# Equus caballus U6 snRNA-associated Sm-like protein LSm3 (LSM3)

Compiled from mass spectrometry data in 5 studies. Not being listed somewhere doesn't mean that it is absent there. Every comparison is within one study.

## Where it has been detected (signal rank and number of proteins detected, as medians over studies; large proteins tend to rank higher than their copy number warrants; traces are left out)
articular cartilage: rank 570 of 3000 (1 study)
deep digital flexor tendon: rank 730 of 3900 (1 study)
endometrium: rank 560 of 2000 (1 study)
common digital extensor tendon: rank 880 of 3800 (1 study)
superficial digital flexor tendon: rank 970 of 4600 (1 study)
left atrium: rank 1700 of 3500 (2 studies, 1000 to 2300)
right ventricle: rank 2400 of 4600 (1 study)
left ventricle: rank 2400 of 4500 (1 study)
right atrium: rank 2900 of 4800 (1 study)